Salmo salar SODM – Superoxide dismutase

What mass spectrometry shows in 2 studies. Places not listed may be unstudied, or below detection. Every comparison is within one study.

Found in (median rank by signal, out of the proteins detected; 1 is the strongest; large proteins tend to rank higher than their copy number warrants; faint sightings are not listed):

• cerebellum; #380 of 9300 (1 study)
• optic tectum; #400 of 9400 (1 study)
• medulla oblongata; #450 of 9100 (1 study)
• telencephalon; #520 of 9700 (1 study)
• foodcrust; #100 of 190 (1 study)
• pituitary gland; #1600 of 9400 (1 study)